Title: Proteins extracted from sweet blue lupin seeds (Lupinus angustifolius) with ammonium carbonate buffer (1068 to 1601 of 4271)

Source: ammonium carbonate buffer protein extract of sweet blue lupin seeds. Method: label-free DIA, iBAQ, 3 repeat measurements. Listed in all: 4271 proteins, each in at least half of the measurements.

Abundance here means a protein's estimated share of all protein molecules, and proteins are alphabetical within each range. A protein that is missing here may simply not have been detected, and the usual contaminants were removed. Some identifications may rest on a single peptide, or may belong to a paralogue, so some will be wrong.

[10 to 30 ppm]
Acetate/butyrate--CoA ligase AAE7, peroxisomal (A0A0K0M949); Uncharacterized protein (A0A1J7FP54); Small nuclear ribonucleoprotein Sm D2 (A0A1J7G1F6); Pre-mRNA-splicing factor SPF27 (A0A1J7G1H9); RRM domain-containing protein (A0A1J7G823); 40S ribosomal protein S26 (A0A1J7GCJ7); Uncharacterized protein (A0A1J7GCT8); Dirigent protein (A0A1J7GK69); Pyruvate dehydrogenase E1 component subunit beta (A0A1J7GPG1); Eukaryotic translation initiation factor 4C (A0A1J7GPJ2); Mitochondrial ATP synthase 6 kDa subunit (A0A1J7GU17); Uncharacterized protein (A0A1J7GWE1); Exocyst component Exo84 C-terminal domain-containing protein (A0A1J7GWY9); Small ribosomal subunit protein bS20c (A0A1J7H5S7); E2 ubiquitin-conjugating enzyme (A0A1J7H810); Large ribosomal subunit protein eL24 (A0A1J7HET2); dynamin GTPase (A0A1J7HEW0); Histone H2A (A0A1J7HH28); RNA helicase (A0A1J7HI63); Glycylpeptide N-tetradecanoyltransferase (A0A1J7HKQ7); ATP synthase subunit beta (A0A1J7HQT2); pyruvate dehydrogenase (acetyl-transferring) (A0A1J7HZ64); Uncharacterized protein (A0A1J7IAS7); H(+)-exporting diphosphatase (A0A1J7IW82); Band 7 domain-containing protein (A0A394DAC3); Large ribosomal subunit protein eL14 domain-containing protein (A0A394DDJ9); Cysteine synthase (A0A394DFX7); Reticulon-like protein (A0A394DQW0); MHD domain-containing protein (A0A4P1QRM8); SKP1-like protein (A0A4P1QS30).
UBA domain-containing protein (A0A4P1QTP8); Uncharacterized protein (A0A4P1R0Z3); Inosine-5'-monophosphate dehydrogenase (A0A4P1R8Z9); Ferredoxin-thioredoxin reductase catalytic chain, chloroplastic (A0A4P1RB79); Endopeptidase Clp (A0A4P1RBD4); Secondary thiamine-phosphate synthase enzyme (A0A4P1RG21); ATP citrate synthase (A0A4P1RH13); Isoflavone reductase (IRL2); U6 snRNA-associated Sm-like protein LSm8 (LSM8); Adenylosuccinate synthetase, chloroplastic (PURA); DNA-directed RNA polymerase (TanjilG_00094); Fibronectin type III-like domain-containing protein (TanjilG_00112); Uncharacterized protein (TanjilG_00122); Complex III subunit II (TanjilG_00129); Ras-related protein RABA1f (TanjilG_00162); Eukaryotic translation initiation factor 3 subunit C (TanjilG_00275); D-lactate dehydrogenase (cytochrome) (TanjilG_00282); Protein EXORDIUM-like 2 (TanjilG_00381); Probable N-acetyl-gamma-glutamyl-phosphate reductase, chloroplastic (TanjilG_00582); protein disulfide-isomerase (TanjilG_00692); dihydropyrimidinase (TanjilG_00737); Endoglucanase (TanjilG_00803); Phosphoacetylglucosamine mutase (TanjilG_00942); soluble epoxide hydrolase (TanjilG_01050); N-carbamoylputrescine amidase (TanjilG_01317); Prefoldin subunit 2 (TanjilG_01786); Uncharacterized protein (TanjilG_02139); Brix domain-containing protein (TanjilG_02237); RuBisCO large subunit-binding protein subunit beta, chloroplastic (TanjilG_02250); Succinate-semialdehyde dehydrogenase (TanjilG_02285).
Large ribosomal subunit protein uL6 N-terminal domain-containing protein (TanjilG_02310); Beta-galactosidase (TanjilG_02437); Fe2OG dioxygenase domain-containing protein (TanjilG_02443); Glutaredoxin-dependent peroxiredoxin (TanjilG_02591); UDP-glycosyltransferases domain-containing protein (TanjilG_02606); Triosephosphate isomerase (TanjilG_02612); Heat shock factor binding protein (TanjilG_02882); heme oxygenase (biliverdin-producing) (TanjilG_02930); Acyl-coenzyme A oxidase (TanjilG_03015); Uncharacterized protein (TanjilG_03167); Stress-response A/B barrel domain-containing protein (TanjilG_03497); UDP-glucose 4,6-dehydratase (TanjilG_03696); HMG box domain-containing protein (TanjilG_03848); Catalase (TanjilG_03849); Dehydrin (TanjilG_03856); Uncharacterized protein (TanjilG_03887); Plastid lipid-associated protein/fibrillin conserved domain-containing protein (TanjilG_03944); ATP synthase subunit d, mitochondrial (TanjilG_03949); Pyruvate kinase (TanjilG_03993); DUF7733 domain-containing protein (TanjilG_04005); Subtilisin-like protease (TanjilG_04026); DUF3700 domain-containing protein (TanjilG_04035); Long-chain-fatty-acid--CoA ligase (TanjilG_04049); UspA domain-containing protein (TanjilG_04057); GHMP kinase N-terminal domain-containing protein (TanjilG_04121); Ribosomal protein L7/L12 C-terminal domain-containing protein (TanjilG_04142); EF-hand domain-containing protein (TanjilG_04352); DUF642 domain-containing protein (TanjilG_04373); TauD/TfdA-like domain-containing protein (TanjilG_04418); Mitochondrial import inner membrane translocase subunit (TanjilG_04485).
dihydropyrimidine dehydrogenase (NADP(+)) (TanjilG_04579); GOLD domain-containing protein (TanjilG_04650); Acidic endochitinase (TanjilG_04706); Uncharacterized protein (TanjilG_04853); Dolichyl-diphosphooligosaccharide--protein glycosyltransferase subunit 1 (TanjilG_05100); glutamate-1-semialdehyde 2,1-aminomutase (TanjilG_05118); Dual specificity protein phosphatase 4 (TanjilG_05170); Uncharacterized protein (TanjilG_05198); Beta-glucosidase (TanjilG_05241); eRF1 domain-containing protein (TanjilG_05255); Eukaryotic translation initiation factor 4E-1 (TanjilG_05286); PITH domain-containing protein (TanjilG_05288); Adenylyl cyclase-associated protein (TanjilG_05376); Prolyl endopeptidase (TanjilG_05419); ATP-dependent Clp protease proteolytic subunit (TanjilG_05470); Glyoxylate/succinic semialdehyde reductase 1 (TanjilG_05521); Cytochrome b5 heme-binding domain-containing protein (TanjilG_05585); ATP synthase subunit alpha, mitochondrial (TanjilG_05657); Biotin carboxylase (TanjilG_05680); Alpha-galactosidase (TanjilG_05735); Enoyl reductase (ER) domain-containing protein (TanjilG_05806); Proteasome subunit alpha type (TanjilG_06045); Glyceraldehyde-3-phosphate dehydrogenase (TanjilG_06079); Translocon-associated protein subunit beta (TanjilG_06090); Beta-glucosidase 44 (TanjilG_06120); 60S ribosomal protein L27 (TanjilG_06140); Eukaryotic translation initiation factor 3 subunit A (TanjilG_06223); Calnexin homolog (TanjilG_06315); Uncharacterized protein (TanjilG_06354); Fe2OG dioxygenase domain-containing protein (TanjilG_06364).
Elongation factor Tu (TanjilG_06433); Aspartyl aminopeptidase (TanjilG_06447); Peptidase C14 caspase domain-containing protein (TanjilG_06648); Peptidase A1 domain-containing protein (TanjilG_06656); Glycosyltransferase (TanjilG_06714); TOG domain-containing protein (TanjilG_06779); Uncharacterized protein (TanjilG_06816); Glutaredoxin-dependent peroxiredoxin (TanjilG_06826); NAC-A/B domain-containing protein (TanjilG_07140); RRM domain-containing protein (TanjilG_07187); Endoplasmic reticulum transmembrane protein (TanjilG_07231); Transmembrane protein (TanjilG_07242); Protein phosphatase inhibitor 2 (TanjilG_07348); Enoyl reductase (ER) domain-containing protein (TanjilG_07365); Signal recognition particle 19 kDa protein (TanjilG_07444); FYVE-type domain-containing protein (TanjilG_07457); Peptidase A1 domain-containing protein (TanjilG_07477); C2 domain-containing protein (TanjilG_07586); GTP-binding nuclear protein (TanjilG_07891); Uncharacterized protein (TanjilG_07925); GTD-binding domain-containing protein (TanjilG_07986); Proline iminopeptidase (TanjilG_07993); DUF3700 domain-containing protein (TanjilG_08028); Single-stranded DNA binding protein Ssb-like OB fold domain-containing protein (TanjilG_08041); inorganic diphosphatase (TanjilG_08293); mitochondrial processing peptidase (TanjilG_08329); C2H2-type domain-containing protein (TanjilG_08349); T-complex protein 1 subunit gamma (TanjilG_08415); 2-oxoadipate dioxygenase/decarboxylase (TanjilG_08616); Uncharacterized protein (TanjilG_08619).
ACB domain-containing protein (TanjilG_08708); Cytochrome b5 heme-binding domain-containing protein (TanjilG_08721); uracil phosphoribosyltransferase (TanjilG_08822); glycine--tRNA ligase (TanjilG_08857); RNA helicase (TanjilG_09088); Transcription factor Pur-alpha 1 (TanjilG_09381); Pyruvate kinase (TanjilG_09383); Uncharacterized protein (TanjilG_09386); Carboxypeptidase (TanjilG_09494); MI domain-containing protein (TanjilG_09498); Superoxide dismutase (TanjilG_09550); alcohol dehydrogenase (TanjilG_09618); 60S ribosomal protein L27 (TanjilG_09640); Uncharacterized protein (TanjilG_09932); Ubiquitin fusion degradation protein (TanjilG_10085); Ubiquitin carboxyl-terminal hydrolase (TanjilG_10160); Proteasome subunit beta (TanjilG_10216); Alpha-mannosidase (TanjilG_10308); fructose-bisphosphatase (TanjilG_10371); Signal recognition particle 9 kDa protein (TanjilG_10467); HP domain-containing protein (TanjilG_10522); Non-specific lipid-transfer protein (TanjilG_10618); Gamma-interferon-inducible lysosomal thiol reductase (TanjilG_10898); Bifunctional inhibitor/plant lipid transfer protein/seed storage helical domain-containing protein (TanjilG_11001); Casein kinase II subunit alpha (TanjilG_11065); Anion-transporting ATPase-like domain-containing protein (TanjilG_11140); 4-hydroxy-tetrahydrodipicolinate reductase (TanjilG_11230); NAD-dependent epimerase/dehydratase domain-containing protein (TanjilG_11244); Protein disulfide-isomerase (TanjilG_11280); Thioredoxin domain-containing protein (TanjilG_11291).
Carbamoyl phosphate synthase arginine-specific large chain, chloroplastic (TanjilG_11293); Small nuclear ribonucleoprotein Sm D1 (TanjilG_11475); Uncharacterized protein (TanjilG_11558); Probable Ufm1-specific protease (TanjilG_11577); Trafficking protein particle complex subunit (TanjilG_11657); Uncharacterized protein (TanjilG_11746); Uncharacterized protein (TanjilG_11749); SUI1 domain-containing protein (TanjilG_11788); K Homology domain-containing protein (TanjilG_11999); CXXC motif containing zinc binding protein (TanjilG_12004); Metalloenzyme domain-containing protein (TanjilG_12045); 2-oxoglutarate dehydrogenase, mitochondrial (TanjilG_12077); Inosine-5'-monophosphate dehydrogenase (TanjilG_12215); Succinate-semialdehyde dehydrogenase (TanjilG_12219); ATP synthase subunit gamma, mitochondrial (TanjilG_12327); GTP-binding nuclear protein (TanjilG_12504); tRNA (guanine-N(7)-)-methyltransferase (TanjilG_12543); Uncharacterized protein (TanjilG_12550); Phosphofructokinase domain-containing protein (TanjilG_12571); Phosphoribosylaminoimidazole-succinocarboxamide synthase, chloroplastic (TanjilG_12867); GDP-L-fucose synthase (TanjilG_12898); 2,3-bisphosphoglycerate-independent phosphoglycerate mutase (TanjilG_12926); ethanolamine-phosphate cytidylyltransferase (TanjilG_12927); 14-3-3 domain-containing protein (TanjilG_12942); 4-alpha-glucanotransferase (TanjilG_13020); inorganic diphosphatase (TanjilG_13038); phenylalanine--tRNA ligase (TanjilG_13295); UDENN domain-containing protein (TanjilG_13305); MI domain-containing protein (TanjilG_13387); Uncharacterized protein (TanjilG_13505).
20 kDa chaperonin, chloroplastic (TanjilG_13520); FHA domain-containing protein (TanjilG_13612); UBX domain-containing protein (TanjilG_13635); Proteasome subunit beta (TanjilG_13638); Uncharacterized protein (TanjilG_13648); Reticulon-like protein (TanjilG_13685); Aspartyl aminopeptidase (TanjilG_13746); DNA damage-inducible protein 1 (TanjilG_13747); TPR repeat-containing thioredoxin TDX (TanjilG_13793); Aspartic proteinase Asp1 (TanjilG_13886); Pectinesterase (TanjilG_13933); isopentenyl-diphosphate Delta-isomerase (TanjilG_14052); Enoyl reductase (ER) domain-containing protein (TanjilG_14167); EF-hand domain-containing protein (TanjilG_14169); Water stress and hypersensitive response domain-containing protein (TanjilG_14178); 60S ribosomal protein L13a (TanjilG_14212); Reticulon-like protein (TanjilG_14302); V-type proton ATPase subunit G (TanjilG_14489); Complex 1 LYR protein domain-containing protein (TanjilG_14497); Succinate dehydrogenase [ubiquinone] iron-sulfur subunit, mitochondrial (TanjilG_14568); Ribulose-phosphate 3-epimerase (TanjilG_14579); Ubiquitin-like modifier-activating enzyme 5 (TanjilG_14618); Geranylgeranyl transferase type-2 subunit beta (TanjilG_14811); Bifunctional inhibitor/plant lipid transfer protein/seed storage helical domain-containing protein (TanjilG_14819); Serine/threonine-protein phosphatase (TanjilG_14824); ABC transporter domain-containing protein (TanjilG_14926); Cytochrome b5 heme-binding domain-containing protein (TanjilG_14979); 60S ribosomal protein L13 (TanjilG_15137); 3-hydroxybutyryl-CoA dehydrogenase (TanjilG_15208); Calcium load-activated calcium channel (TanjilG_15265).
Ribokinase (TanjilG_15305); Ribosomal protein L19 (TanjilG_15429); L-arabinokinase (TanjilG_15718); Uncharacterized protein (TanjilG_15768); glutamine--tRNA ligase (TanjilG_15848); Eukaryotic translation initiation factor 3 subunit G (TanjilG_15914); Large ribosomal subunit protein uL15/eL18 domain-containing protein (TanjilG_15965); Multiple inositol polyphosphate phosphatase 1 (TanjilG_16195); 3-isopropylmalate dehydrogenase (TanjilG_16285); CRAL-TRIO domain-containing protein (TanjilG_16340); COP9 signalosome complex subunit 4 (TanjilG_16349); Sec16 Sec23-binding domain-containing protein (TanjilG_16355); Sulfite reductase [ferredoxin], chloroplastic (TanjilG_16386); RRM domain-containing protein (TanjilG_16412); Alanine--tRNA ligase (TanjilG_16415); ATP synthase subunit O (TanjilG_16669); 20 kDa chaperonin, chloroplastic (TanjilG_16677); Methylthioribose-1-phosphate isomerase (TanjilG_16684); Pre-mRNA cleavage factor Im 25 kDa subunit (TanjilG_16702); Uncharacterized protein (TanjilG_17083); L-ascorbate peroxidase (TanjilG_17163); K-stimulated pyrophosphate-energized sodium pump protein (TanjilG_17188); Nucleolar protein 58 (TanjilG_17313); SAC domain-containing protein (TanjilG_17512); Splicing factor U2af large subunit (TanjilG_17518); Uncharacterized protein (TanjilG_17530); Importin subunit alpha (TanjilG_17612); Pyruvate kinase (TanjilG_17647); Damage-control phosphatase ARMT1-like metal-binding domain-containing protein (TanjilG_17688); 3-deoxy-8-phosphooctulonate synthase (TanjilG_17702).
MO25-like protein (TanjilG_17837); Uncharacterized protein (TanjilG_17865); Protein ROOT HAIR DEFECTIVE 3 homolog (TanjilG_17895); small monomeric GTPase (TanjilG_17915); ATP citrate synthase (TanjilG_17931); Small ribosomal subunit protein bS1c (TanjilG_17941); Importin N-terminal domain-containing protein (TanjilG_17967); Plectin/eS10 N-terminal domain-containing protein (TanjilG_18002); Ubiquitin carboxyl-terminal hydrolase (TanjilG_18142); NADP-dependent oxidoreductase domain-containing protein (TanjilG_18217); Xaa-Pro dipeptidase (TanjilG_18267); adenylate kinase (TanjilG_18280); Acyl-[acyl-carrier-protein] desaturase (TanjilG_18292); cysteine--tRNA ligase (TanjilG_18332); PB1 domain-containing protein (TanjilG_18342); Cyclase family protein (TanjilG_18364); Agmatine deiminase (TanjilG_18496); riboflavin kinase (TanjilG_18580); 3-hydroxyisobutyryl-CoA hydrolase (TanjilG_18691); 4-coumarate--CoA ligase (TanjilG_18828); Dirigent protein (TanjilG_18869); indole-3-glycerol-phosphate synthase (TanjilG_18934); indole-3-acetaldehyde oxidase (TanjilG_18966); Peptidyl-prolyl cis-trans isomerase (TanjilG_18999); aspartate--tRNA ligase (TanjilG_19067); Uncharacterized protein (TanjilG_19085); phosphopyruvate hydratase (TanjilG_19135); N-acetyltransferase domain-containing protein (TanjilG_19286); Monocopper oxidase-like protein SKU5 (TanjilG_19362); 6-phosphogluconate dehydrogenase, decarboxylating (TanjilG_19383).
N-acetyltransferase domain-containing protein (TanjilG_19408); HMA domain-containing protein (TanjilG_19448); EGF-like calcium-binding domain-containing protein (TanjilG_19537); Dolichyl-diphosphooligosaccharide--protein glycosyltransferase subunit 3B (TanjilG_19555); Tubulin beta chain (TanjilG_19589); protein-serine/threonine phosphatase (TanjilG_19590); Peptidase A1 domain-containing protein (TanjilG_19633); Aspartate aminotransferase (TanjilG_19670); Endoplasmic reticulum transmembrane protein (TanjilG_19699); Pectate lyase superfamily protein domain-containing protein (TanjilG_19828); Clp R domain-containing protein (TanjilG_19973); HMA domain-containing protein (TanjilG_20123); Large ribosomal subunit protein uL6c (TanjilG_20125); Short-chain dehydrogenase/reductase (TanjilG_20204); Proteasome subunit beta (TanjilG_20273); T-complex protein 1 subunit epsilon (TanjilG_20327); TOG domain-containing protein (TanjilG_20349); 14-3-3 domain-containing protein (TanjilG_20354); Glutamate--cysteine ligase (TanjilG_20495); Superoxide dismutase copper chaperone (TanjilG_20540); Thioredoxin domain-containing protein (TanjilG_20544); NADH-cytochrome b5 reductase (TanjilG_20570); ABC transporter E family member 2 (TanjilG_20581); ACB domain-containing protein (TanjilG_20607); 60S ribosomal protein L13 (TanjilG_20608); Phosphoribulokinase (TanjilG_20627); threonine--tRNA ligase (TanjilG_20748); fructose-bisphosphatase (TanjilG_20796); Shikimate dehydrogenase (TanjilG_20844); Protein transport protein SEC23 (TanjilG_21008).
OBG-type G domain-containing protein (TanjilG_21136); RNA helicase (TanjilG_21160); SHSP domain-containing protein (TanjilG_21170); Insulin-degrading enzyme-like 1, peroxisomal (TanjilG_21218); MPN domain-containing protein (TanjilG_21353); Haloacid dehalogenase-like hydrolase domain-containing protein 3 (TanjilG_21404); C2 domain-containing protein (TanjilG_21419); soluble epoxide hydrolase (TanjilG_21481); GPI-anchored protein (TanjilG_21505); Branched-chain-amino-acid aminotransferase-like protein 1 (TanjilG_21509); Dynein light chain (TanjilG_21607); CTLH domain-containing protein (TanjilG_21679); Clathrin light chain (TanjilG_21687); Vesicle-fusing ATPase (TanjilG_21692); HIT domain-containing protein (TanjilG_21782); Glutathione peroxidase (TanjilG_21930); Tr-type G domain-containing protein (TanjilG_21949); Uncharacterized protein (TanjilG_21953); UBX domain-containing protein (TanjilG_22090); 2-C-methyl-D-erythritol 2,4-cyclodiphosphate synthase (TanjilG_22117); Long-chain-fatty-acid--CoA ligase (TanjilG_22133); isoleucine--tRNA ligase (TanjilG_22150); Porphobilinogen deaminase, chloroplastic (TanjilG_22151); Protein-lysine N-methyltransferase TanjilG_22381 (TanjilG_22381); 2-oxoglutarate dehydrogenase, mitochondrial (TanjilG_22391); RRM domain-containing protein (TanjilG_22435); Serine/threonine-protein phosphatase (TanjilG_22473); Nitrogen regulatory protein P-II homolog (TanjilG_22554); Late embryogenesis abundant protein (TanjilG_22810); SKP1-like protein (TanjilG_22842).
V-type proton ATPase subunit E (TanjilG_22912); Probable bifunctional methylthioribulose-1-phosphate dehydratase/enolase-phosphatase E1 (TanjilG_23000); Proton pump-interactor 1 (TanjilG_23003); Small ribosomal subunit protein uS2 (TanjilG_23144); guanylate kinase (TanjilG_23224); Transcription factor Pur-alpha 1 (TanjilG_23279); Small ribosomal subunit protein uS10 domain-containing protein (TanjilG_23324); Ribosomal protein (TanjilG_23341); methionine--tRNA ligase (TanjilG_23370); Serine/threonine-protein phosphatase 4 regulatory subunit 2 (TanjilG_23372); Enoyl-[acyl-carrier-protein] reductase (TanjilG_23410); RRM domain-containing protein (TanjilG_23411); Mitochondrial import inner membrane translocase subunit (TanjilG_23540); Proteasome subunit beta (TanjilG_23579); FAS1 domain-containing protein (TanjilG_23584); MD-2-related lipid-recognition domain-containing protein (TanjilG_23685); phosphoribosylformylglycinamidine synthase (TanjilG_23849); Ribulose bisphosphate carboxylase/oxygenase activase, chloroplastic (TanjilG_23850); mitochondrial processing peptidase (TanjilG_23975); Coatomer subunit beta' (TanjilG_24000); Ycf54-like protein (TanjilG_24071); Gamma-interferon-inducible lysosomal thiol reductase (TanjilG_24097); Translation initiation factor eIF2B subunit gamma (TanjilG_24228); glutathione transferase (TanjilG_24253); ACT domain-containing protein (TanjilG_24283); DNA damage-binding protein 1 (TanjilG_24308); Glutathione S-transferase (TanjilG_24376); Plastocyanin (TanjilG_24388); 40S ribosomal protein S18 (TanjilG_24392); Uncharacterized protein (TanjilG_24422).
Uncharacterized protein (TanjilG_24431); Coatomer subunit beta (TanjilG_24449); Succinate dehydrogenase subunit 5, mitochondrial (TanjilG_24488); Uncharacterized protein (TanjilG_24534); Plectin/eS10 N-terminal domain-containing protein (TanjilG_24546); monodehydroascorbate reductase (NADH) (TanjilG_24549); K Homology domain-containing protein (TanjilG_24561); glutathione-disulfide reductase (TanjilG_24567); Uncharacterized protein (TanjilG_24659); Scaffold protein Nfu/NifU N-terminal domain-containing protein (TanjilG_24709); CobW C-terminal domain-containing protein (TanjilG_24719); 2-isopropylmalate synthase (TanjilG_24734); Importin N-terminal domain-containing protein (TanjilG_24748); Cyclase family protein (TanjilG_24818); RNA helicase (TanjilG_24839); Uncharacterized protein (TanjilG_24881); AB hydrolase-1 domain-containing protein (TanjilG_24992); acylaminoacyl-peptidase (TanjilG_25024); Nucleoporin NSP1-like C-terminal domain-containing protein (TanjilG_25192); FAS1 domain-containing protein (TanjilG_25212); Large ribosomal subunit protein uL4c (TanjilG_25265); Enoyl reductase (ER) domain-containing protein (TanjilG_25291); Enoyl reductase (ER) domain-containing protein (TanjilG_25294); Protein transport protein SEC23 (TanjilG_25301); Valine--tRNA ligase, mitochondrial (TanjilG_25306); TOG domain-containing protein (TanjilG_25343); Uncharacterized protein (TanjilG_25351); Clathrin/coatomer adaptor adaptin-like N-terminal domain-containing protein (TanjilG_25461); 60S ribosomal protein L13 (TanjilG_25476); ATP-dependent Clp protease proteolytic subunit (TanjilG_25477).
PCI domain-containing protein (TanjilG_25489); Alcohol dehydrogenase-like N-terminal domain-containing protein (TanjilG_25535); ATP citrate synthase (TanjilG_25570); W2 domain-containing protein (TanjilG_25669); NADP-dependent oxidoreductase domain-containing protein (TanjilG_25730); Uncharacterized protein (TanjilG_25768); glyoxylate reductase (NADP(+)) (TanjilG_25796); AMP-dependent synthetase/ligase domain-containing protein (TanjilG_25803); Methyltransferase PMT26 (TanjilG_25821); phosphoribosylformylglycinamidine cyclo-ligase (TanjilG_25822); Protein transport protein sec16 (TanjilG_25838); leucine--tRNA ligase (TanjilG_25844); Glutamate dehydrogenase (TanjilG_25858); RNA helicase (TanjilG_25901); Knottin scorpion toxin-like domain-containing protein (TanjilG_25987); Thioesterase domain-containing protein (TanjilG_26004); 2Fe-2S ferredoxin-type domain-containing protein (TanjilG_26017); Uncharacterized protein (TanjilG_26046); GH18 domain-containing protein (TanjilG_26199); gibberellin 3beta-dioxygenase (TanjilG_26280); Uncharacterized protein (TanjilG_26283); Aldehyde dehydrogenase domain-containing protein (TanjilG_26346); 60S ribosomal protein L27 (TanjilG_26499); Uncharacterized protein (TanjilG_26585); Tyrosinase copper-binding domain-containing protein (TanjilG_26613); Glycine-rich protein (TanjilG_26658); Coatomer subunit alpha (TanjilG_26745); Acetyltransferase component of pyruvate dehydrogenase complex (TanjilG_26768); Proton pump-interactor 1 (TanjilG_26906); Uncharacterized protein (TanjilG_26914).
Eukaryotic translation initiation factor 3 subunit A (TanjilG_26978); Importin subunit alpha (TanjilG_27020); UBX domain-containing protein (TanjilG_27202); MI domain-containing protein (TanjilG_27208); Proteasome subunit alpha type (TanjilG_27326); Amidase domain-containing protein (TanjilG_27475); Nucleolar protein 56 (TanjilG_27527); Nucleoside diphosphate kinase (TanjilG_27534); 26S proteasome regulatory subunit RPN7 (TanjilG_27535); RNase III domain-containing protein (TanjilG_27588); W2 domain-containing protein (TanjilG_27623); Ubiquitin carboxyl-terminal hydrolase (TanjilG_27797); Dolichol-phosphate mannosyltransferase subunit 1 (TanjilG_27894); Polyadenylate-binding protein (TanjilG_27946); Succinate dehydrogenase subunit 6, mitochondrial (TanjilG_27971); Uncharacterized protein (TanjilG_28018); H15 domain-containing protein (TanjilG_28365); peptidylprolyl isomerase (TanjilG_28420); Glucose-6-phosphate isomerase (TanjilG_28446); Ubiquitin-fold modifier-conjugating enzyme 1 (TanjilG_28477); Bet v I/Major latex protein domain-containing protein (TanjilG_28500); ER membrane protein complex subunit 1 (TanjilG_28515); Late embryogenesis abundant protein LEA-2 subgroup domain-containing protein (TanjilG_28545); EF-hand domain-containing protein (TanjilG_28556); Peptidase A1 domain-containing protein (TanjilG_28633); ADP/ATP translocase (TanjilG_28638); Puromycin-sensitive aminopeptidase (TanjilG_28708); Pantothenate kinase 2 (TanjilG_28721); 60S ribosomal protein L13 (TanjilG_28735); Proteasome subunit alpha type (TanjilG_28799).
Cytochrome P450 71D11 (TanjilG_28847); galactinol--sucrose galactosyltransferase (TanjilG_28919); Enoyl-CoA hydratase (TanjilG_29139); alanine transaminase (TanjilG_29265); Translation initiation factor eIF2B subunit epsilon (TanjilG_29288); Signal peptidase complex subunit 3 (TanjilG_29301); Uncharacterized protein (TanjilG_29373); HMG box domain-containing protein (TanjilG_29399); glutathione transferase (TanjilG_29414); Clathrin heavy chain (TanjilG_29503); protein disulfide-isomerase (TanjilG_29533); MD-2-related lipid-recognition domain-containing protein (TanjilG_29542); ubiquitinyl hydrolase 1 (TanjilG_29546); Non-specific lipid-transfer protein (TanjilG_29605); Serine/threonine-protein phosphatase 5 (TanjilG_29634); Small nuclear ribonucleoprotein-associated protein (TanjilG_29640); dihydrolipoyllysine-residue succinyltransferase (TanjilG_29655); Tubulin-specific chaperone A (TanjilG_29677); Neutral ceramidase (TanjilG_29704); Glycosyltransferase (TanjilG_29863); Uncharacterized protein (TanjilG_29940); RING-type E3 ubiquitin transferase (TanjilG_29948); protein disulfide-isomerase (TanjilG_30092); N-acetyltransferase domain-containing protein (TanjilG_30113); GDSL esterase/lipase (TanjilG_30177); Protein disulfide-isomerase (TanjilG_30205); Beta-galactosidase (TanjilG_30209); Protein transport protein Sec61 subunit beta (TanjilG_30212); Cupin type-1 domain-containing protein (TanjilG_30230); Clp R domain-containing protein (TanjilG_30698).
MROH2B-like HEAT-repeats domain-containing protein (TanjilG_30818); E2 ubiquitin-conjugating enzyme (TanjilG_30838); Alpha-mannosidase (TanjilG_30849); C2H2-type domain-containing protein (TanjilG_30894); Uncharacterized protein (TanjilG_30987); Eukaryotic translation initiation factor 3 subunit J (TanjilG_30996); Cytosol aminopeptidase domain-containing protein (TanjilG_31081); spermidine synthase (TanjilG_31245); 16S/18S rRNA aminocarboxypropyltransferase Tsr3 C-terminal domain-containing protein (TanjilG_31328); UBA domain-containing protein (TanjilG_31363); dihydrolipoyl dehydrogenase (TanjilG_31547); Protein ROOT HAIR DEFECTIVE 3 homolog (TanjilG_31595); Prefoldin subunit 4 (TanjilG_31705); Obg-like ATPase 1 (TanjilG_31802); Histidine kinase/HSP90-like ATPase domain-containing protein (TanjilG_31964); Biotin carboxylase (TanjilG_32034); Importin N-terminal domain-containing protein (TanjilG_32051); Endosulphine (TanjilG_32290); Hikeshi-like domain-containing protein (TanjilG_32626); Uncharacterized protein (TanjilG_32655); Fructose-1,6-bisphosphatase, cytosolic (TanjilG_32684); Peptidase A1 domain-containing protein (TanjilG_32784); Uncharacterized protein (TanjilG_32950); PCI domain-containing protein (TanjilG_32952).